Title: Candida albicans PRE1 – Proteasome subunit beta

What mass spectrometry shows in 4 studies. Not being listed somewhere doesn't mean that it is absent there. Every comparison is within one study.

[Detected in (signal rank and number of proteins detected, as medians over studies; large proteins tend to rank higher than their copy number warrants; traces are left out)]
cultured cells — #1000 of 3600 (3 studies, 880 to 1500)
bone marrow-derived macrophages (Mus musculus with Candida albicans) — #3500 of 9300 (1 study)

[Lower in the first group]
Spider medium vs YNB minimal medium, in Candida albicans SC5314 cells: 2.1x (n=4)
gid4 deletion vs wild type, 15 min copper stress, in Candida albicans cells: 1.5x (n=3)